## PAXBP1 (PAX3 and PAX7 binding protein 1), Chlorocebus sabaeus [A0A0D9RBC5]

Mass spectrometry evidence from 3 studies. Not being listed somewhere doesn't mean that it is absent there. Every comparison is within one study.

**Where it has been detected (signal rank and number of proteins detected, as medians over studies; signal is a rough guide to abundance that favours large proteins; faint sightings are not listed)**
- Vero E6 cells	#1600 of 4000 (1 study)
- Vero E6 cells (Chlorocebus sabaeus with Severe acute respiratory syndrome coronavirus 2)	#2800 of 5200 (2 studies, 1500 to 4100)
- COS-7 cells	#5400 of 7900 (1 study)